PF3D7_0500800 (Mature parasite-infected erythrocyte surface antigen), Plasmodium falciparum [Q8I492]

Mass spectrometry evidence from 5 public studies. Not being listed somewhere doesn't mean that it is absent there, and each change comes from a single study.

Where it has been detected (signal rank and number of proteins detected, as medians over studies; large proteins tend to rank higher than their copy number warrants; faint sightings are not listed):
• asexual blood stage (Plasmodium falciparum with Homo sapiens)	#39 of 5900 (1 study)
• gametocytes	#42 of 4300 (1 study)
• cultured cells	#140 of 3500 (3 studies, 46 to 170)
• cultured cells (Plasmodium falciparum with Homo sapiens)	#180 of 2500 (1 study)

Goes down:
• Plasmodium falciparum IGP2 gametocytes in cultured human red blood cells | DPL deletion vs wild type, day 6 | 1.7-fold (n=4)
• Plasmodium falciparum IGP2 gametocytes in cultured human red blood cells | DPL deletion vs wild type, day 9 | 1.8-fold (n=4)
• Plasmodium falciparum IGP2 gametocytes in cultured human red blood cells | DPL deletion vs wild type, day 12 | 1.8-fold (n=4)